Title: amaC – Aminotransferase in Pseudomonas putida [Q88GX7]

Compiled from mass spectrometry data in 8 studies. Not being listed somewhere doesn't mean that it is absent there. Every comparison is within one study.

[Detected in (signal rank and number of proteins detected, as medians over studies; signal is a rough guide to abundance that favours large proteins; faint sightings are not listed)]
* cultured cells: rank 310 of 2100 (8 studies, middle half 270 to 340)

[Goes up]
* Pseudomonas putida KT2440 cells in early exponential growth; 30 mM NaF vs no NaF in PP_3125 deletion: 1.6-fold (n=3)
* Pseudomonas putida KT2440 cells in early exponential growth; 0.2 mM NaF vs no NaF in crcB deletion: 1.6-fold (n=3)